Title: Polar metabolites in plasma of wild-type adult mice, negative-ion LC-MS

Plasma from the cardiac blood of adult wild-type mice of both sexes was extracted with cold methanol, acetonitrile and water. The extract was profiled by untargeted reversed-phase liquid chromatography–mass spectrometry in negative ion mode, which favours acids, sugars and phosphorylated compounds. These animals served as controls for a mouse model of Down syndrome.

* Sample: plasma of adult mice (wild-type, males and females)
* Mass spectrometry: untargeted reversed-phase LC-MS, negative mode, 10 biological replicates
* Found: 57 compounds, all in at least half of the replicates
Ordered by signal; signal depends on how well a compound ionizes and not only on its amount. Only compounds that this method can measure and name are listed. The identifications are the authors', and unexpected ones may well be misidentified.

metabolite	seen in
Lactic acid	10/10
Phosphate	10/10
Glucose	10/10
Citric acid	10/10
Uric acid	10/10
Taurine	10/10
Ascorbic acid	10/10
Succinic acid	10/10
Malic acid	10/10
Pyruvic acid	10/10
Octanoic acid	10/10
2-Oxoglutaric acid	10/10
Hypoxanthine	9/10
Glycerol 3-phosphate	10/10
Ribose 1-phosphate	10/10
Homoserine	10/10
Allantoin	10/10
2-Hydroxyglutaric acid or Citramalic acid	10/10
Glyceraldehyde 3-phosphate or Dihydroxyacetone phosphate	10/10
Ribose	10/10
Dehydroascorbic acid	10/10
5,6-Dihydrothymine	10/10
Pyrophosphate	10/10
S1P	10/10
Glycolic acid	9/10
Inosine	10/10
S-Glutathionylcysteine	10/10
gamma-Glutamylglutamine	10/10
Fumaric acid	10/10
3-Sulfocatechol	10/10
4-Acetamidobutanoic acid	10/10
Uracil	10/10
Mannitol	10/10
Sphinganine 1-phosphate	10/10
Heptanoic acid	10/10
Arabitol	10/10
Caproic acid	10/10
Adenine	10/10
Thymidine	10/10
2-Oxoglutaramic acid	10/10
Cytidine	10/10
Phosphoethanolamine	10/10
gamma-Glutamylputrescine	10/10
N-Succinyl-glutamate 5-semialdehyde	10/10
Glycerophosphoethanolamine	10/10
Sedoheptulose 1-phosphate	10/10
N-Acetylneuraminic acid	10/10
2-Phosphoglyceric acid or 3-Phosphoglyceric acid	10/10
Cysteic acid	10/10
dCMP	10/10
3-Phosphonooxypyruvic acid	10/10
Pantetheine 4'-phosphate	10/10
Oxaloacetic acid	10/10
N-Glycolylneuraminic acid	10/10
dAMP	10/10
gamma-Glutamyltaurine	10/10
Phosphoenolpyruvic acid	10/10

Lactic acid, phosphate, glucose and citric acid lead the list, as expected for circulating energy metabolites. Uric acid, taurine and ascorbic acid are also prominent; unlike humans, mice synthesize their own vitamin C. Peak areas differ in ionization efficiency between compounds, so ranks only roughly reflect concentration.